JEQ12_011529 Uncharacterized protein, Ovis aries

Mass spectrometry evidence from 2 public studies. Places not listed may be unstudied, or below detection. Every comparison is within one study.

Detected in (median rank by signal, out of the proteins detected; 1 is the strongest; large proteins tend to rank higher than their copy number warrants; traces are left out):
liver: rank 1600 of 4800 (1 study)

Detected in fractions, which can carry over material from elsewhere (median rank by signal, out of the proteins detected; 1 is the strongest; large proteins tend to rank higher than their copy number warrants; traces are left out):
amniotic epithelial cells, microvesicle-depleted culture medium: rank 280 of 2100 (1 study)
amniotic epithelial cells, culture medium: rank 640 of 2400 (1 study)